# aay, Phosphoserine phosphatase, Drosophila melanogaster

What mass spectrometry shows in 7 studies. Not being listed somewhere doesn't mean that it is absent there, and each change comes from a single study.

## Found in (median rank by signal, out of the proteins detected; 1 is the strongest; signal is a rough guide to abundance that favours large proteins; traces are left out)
* head: rank 2600 of 5800 (2 studies, 2100 to 3100)
* testis: rank 2900 of 5700 (1 study)
* prepupa: rank 4400 of 6900 (1 study)

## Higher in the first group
* POLγ exonuclease-deficient mtDNA mutator vs tamas wild-type control — fat body of third instar Drosophila melanogaster larvae — 3.8-fold (n=4)

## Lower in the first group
* P. entomophila infection (16 h) vs uninfected — dissected guts of adult male Drosophila melanogaster — 2.8-fold (n=5)
* heterozygous atg2 mutation vs mtDNA mutator alone — whole third instar Drosophila melanogaster larvae — 1.8-fold (n=4)

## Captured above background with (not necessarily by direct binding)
* cytosolic V5-TurboID vs lacZ without TurboID — NeutrAvidin pull-downs of biotinylated proteins from fat body of Drosophila melanogaster larvae 6 h after wing imaginal disc ablation — quantified only in cytosolic V5-TurboID (n=3)